Title: Mus musculus Trafficking protein particle complex subunit 14 (Trappc14) [Q3UTZ3]

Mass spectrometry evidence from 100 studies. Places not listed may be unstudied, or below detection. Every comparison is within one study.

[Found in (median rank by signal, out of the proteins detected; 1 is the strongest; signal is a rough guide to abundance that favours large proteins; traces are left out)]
• blood myeloid cells — #2000 of 6000 (1 study)
• prefrontal cortex — #2100 of 6200 (3 studies, 2100 to 2500)
• thalamus — #3100 of 8800 (1 study)
• cerebral cortex — #2800 of 6700 (6 studies, 1900 to 3700)
• hippocampus — #2400 of 5100 (18 studies, middle half 1800 to 3600)
• hippocampal neurons — #3100 of 8000 (1 study)
• primary neurons — #3600 of 9200 (1 study)
• naive CD4+ T cells — #2600 of 4500 (1 study)
• brain — #3100 of 6000 (24 studies, middle half 2500 to 3600)
• retina — #3200 of 5900 (2 studies, 2400 to 4000)
• striatum — #3400 of 6500 (5 studies, 3100 to 4400)
• mini-oocytes — #3300 of 6000 (1 study)
• MIN6 cells — #3900 of 8300 (1 study)
• dentate gyrus — #3000 of 4700 (1 study)
• olfactory bulb — #3200 of 5200 (2 studies, 2300 to 4100)
• kidney — #4600 of 11000 (1 study)
• bone marrow neutrophils — #3000 of 4200 (1 study)
• cortical neurons — #3700 of 6500 (4 studies, 2700 to 3800)
• hypothalamus — #4100 of 7100 (3 studies, 3800 to 4500)
• CD4+ T cells — #4100 of 7100 (1 study)
• cultured microglia — #4300 of 7000 (1 study)
• spinal cord macrophages — #4700 of 8400 (1 study)
• Th17 cells — #4000 of 6000 (1 study)
• microglia — #4500 of 7400 (3 studies, 3900 to 5200)
• bone marrow-derived macrophages — #4400 of 7200 (2 studies, 3900 to 4900)
• peritoneal macrophages — #4400 of 6800 (1 study)
• lung — #5300 of 9700 (1 study)
• cerebellum — #4400 of 6700 (4 studies, 2800 to 4900)
• kidney tubules — #4400 of 6600 (1 study)
• Th2 cells — #4600 of 7100 (1 study)
• visceral adipose tissue — #5200 of 8700 (1 study)
• subcutaneous adipose tissue — #5200 of 8700 (1 study)
• B cells — #4800 of 7500 (1 study)
• CD8+ T cells — #5000 of 7700 (1 study)

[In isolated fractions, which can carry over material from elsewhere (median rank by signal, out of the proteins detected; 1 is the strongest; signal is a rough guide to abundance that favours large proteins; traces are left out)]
• hippocampus, synaptic membranes — #360 of 2900 (1 study)
• prefrontal cortex, synaptic membranes — #520 of 3100 (1 study)
• striatum, synaptic membranes — #710 of 3000 (1 study)

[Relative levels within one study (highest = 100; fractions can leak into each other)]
• brain 100, kidney 49, liver 48

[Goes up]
• primary CD4+ T cells from mice transduced with an empty vector | CD3/CD28 activation for 48 h vs non-stimulated, empty vector | 1.5x (n=4)
• oocyte-like cells (mini-oocytes) induced in culture from mouse embryonic stem cells vs fully grown oocytes collected from ovaries of mice | 4F mini-oocytes (day 21) vs in vivo fully grown oocytes | 2.3x (n=3)
• spleen of C57BL/6J mice | 4 weeks vs 1 week of age | 1.8x (n=10)

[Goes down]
• B cells purified from lymph nodes of adult C57BL/6 mice | anti-CD40 (40 h) vs naive | 1.8x (n=3)
• B cells purified from lymph nodes of adult C57BL/6 mice | anti-IgM (40 h) vs naive | 3.7x (n=3)
• B cells purified from lymph nodes of adult C57BL/6 mice | anti-IgM + anti-CD40 (40 h) vs naive | 6.1x (n=3)
• B cells purified from lymph nodes of adult C57BL/6 mice | anti-IgM + anti-CD40 + IL-4 (40 h) vs naive | 2.8x (n=3)
• B cells purified from lymph nodes of adult C57BL/6 mice | anti-IgM + IL-4 (40 h) vs naive | 2.1x (n=3)
• FACS-sorted blood progenitor cells from mice | GATA-2 -77 enhancer mutant vs wild type | 1.6x (n=3)
• sorted male germ cells from mouse testis | early diplotene vs late pachytene spermatocytes | 1.6x (n=3)

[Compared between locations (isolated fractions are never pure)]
• Mus musculus synaptic membranes | cerebellum vs hippocampus, males | 18x lower (n=4)
• Mus musculus | kidney vs brain | 2.1x lower (n=2)
• Mus musculus | liver vs brain | 2.1x lower (n=2)

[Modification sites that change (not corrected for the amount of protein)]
• S495 phosphorylation (Q8WVR3): Erk1-knockout, Erk2-null mouse embryonic stem cells expressing analogue-sensitive Erk2 Q103A and inducible cRAF-ErT2 | 4OHT induction of cRAF-ErT2 (2 h) vs non-induced, both with DMSO | 1.8x lower (n=3)
• S495 phosphorylation (Q8WVR3): Erk1-knockout, Erk2-null mouse embryonic stem cells expressing analogue-sensitive Erk2 Q103A and inducible cRAF-ErT2 | 1-NM-PP1 vs DMSO pretreatment, both with 4OHT induction | 1.6x higher (n=3)
• S497 phosphorylation (Q3UTZ3): hippocampus of adult male C57BL/6N mice | pilocarpine-induced status epilepticus vs mock treatment, both 24 h after, diazepam given to both | 1.4x lower (n=4)
• S498 phosphorylation (Q3UTZ3): hippocampus of adult male C57BL/6N mice | pilocarpine-induced status epilepticus vs mock treatment, both 24 h after, diazepam given to both | 1.5x lower (n=4)
• S517 phosphorylation (Q3UTZ3): mouse 3T3-L1 adipocytes differentiated in culture | chronic insulin vs untreated, both insulin-stimulated | 2x lower (n=4)
• S517 phosphorylation (Q3UTZ3): mouse Ba/F3 pro-B cells expressing JAK2 V617F | MEK inhibitor vs DMSO | 2.5x higher (n=4)